Title: Phospholipid and sphingomyelin composition of Cre-negative mouse spinal cord, 12 weeks after tamoxifen (Plp1-iCKO-Myrf line) (rows 1–134 of 268)

Whole spinal cord came from tamoxifen-injected Plp1-iCKO-Myrf mice that lack Cre. Because Cre is absent, the myelin regulatory factor gene Myrf is not deleted and these animals keep normal myelin. They served as controls on standard chow. Lipids were extracted by a Bligh-Dyer method and profiled by direct-infusion tandem mass spectrometry. The panel covers glycerophospholipids, lysophospholipids and sphingomyelins.

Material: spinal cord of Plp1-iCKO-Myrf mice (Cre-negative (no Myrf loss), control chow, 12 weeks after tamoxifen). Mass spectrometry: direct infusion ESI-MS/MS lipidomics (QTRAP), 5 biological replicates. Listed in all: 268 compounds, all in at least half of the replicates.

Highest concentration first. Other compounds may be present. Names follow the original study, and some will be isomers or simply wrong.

PC 34:1
PS 36:1
PC 36:1
PE 40:6
PE 36:2
PE 36:1
PE 38:4
PC 32:0
SM 18:1;O2/24:1
PE 34:1
PS 36:2
PS 40:6
PC 36:2
PE 38:5
PC 38:6
PE 38:6
PS 38:1
PI 38:4
PE 38:2
PE O-36:2
PE O-36:3
PC 34:0
PE 38:1
PC 40:6
PE O-36:1
PS 38:2
PE O-38:2
PC 38:4
SM 18:1;O2/18:0
PC 38:1
PE 36:4
PE O-38:3
PE O-34:2
SM 18:1;O2/24:0
PC 36:4
PS 38:4
PE 40:7
PE 40:4
PA 34:1
PC O-34:1
PS 40:1
PE O-34:1
PC 32:1
PE O-38:1
PE O-40:6
PI 38:5
PC O-36:1
PE O-38:5
PC 40:7
PI 40:6
PC 34:2
PC 38:2
PE 38:0
PS 40:4
PS 34:1
PI 36:4
PE O-38:6
PS 40:2
PC 40:2
PE 44:12
PC 38:5
PE 36:3
PE 40:2
PE O-38:4
PE O-40:5
PI 38:6
PE 38:3
LPE 18:1
PE 44:10
PE 34:2
PC O-36:2
PC 42:2
PE 40:5
PC O-34:2
PS 38:3
PC O-38:1
PA 36:2
PE O-36:4
PI 36:1
PC 30:0
SM 18:1;O2/22:1
PE O-40:2
LPC 16:0
PC 36:3
PE 36:0
PS O-36:1
PE O-40:3
PS 44:12
PE O-40:4
PC O-38:2
PE 42:7
LPC 18:1
PE 40:8
PC 44:12
PS O-38:1
LPE 22:6
PI 34:1
PC 40:4
PA 38:2
PC 40:5
PS 38:5
PC 42:7
SM 18:1;O2/16:0
PC 40:8
PC 42:8
PI 38:3
LPE 20:1
PS 44:10
PC O-34:0
PC O-32:0
LPC 18:0
PE O-38:0
PS 40:8
PS 40:3
PI 36:2
PC O-32:1
LPE 16:0
PS 40:7
PS 42:8
PA 38:4
PE 36:5
PE 44:11
PC 38:3
PE 42:10
PE 42:8
PC O-40:2
PE 32:1
PE O-36:5
PE 40:3
PC O-36:3
PC 44:2
PC 38:0
PC 42:9
PC O-38:6

Ether-linked PE species such as PE O-36:2, PE O-36:3 and PE O-38:2 rank high. This fits the plasmalogen-rich membranes of myelin. Cholesterol and galactolipids, the other hallmark myelin lipids, are outside this panel.